## 1300001I01Rik (hypothetical protein LOC74148), Mus musculus [IPI00347394]

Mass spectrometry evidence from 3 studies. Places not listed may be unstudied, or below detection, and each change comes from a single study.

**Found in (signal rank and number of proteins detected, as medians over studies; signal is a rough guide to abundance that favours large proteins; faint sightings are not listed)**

- ML-1 cells; rank 350 of 7000 (1 study)
- Th17 cells; rank 1400 of 6000 (1 study)

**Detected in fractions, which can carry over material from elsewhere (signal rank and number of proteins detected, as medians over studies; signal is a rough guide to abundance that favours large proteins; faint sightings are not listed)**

- MH-S cells, extracellular vesicles; rank 440 of 4300 (1 study)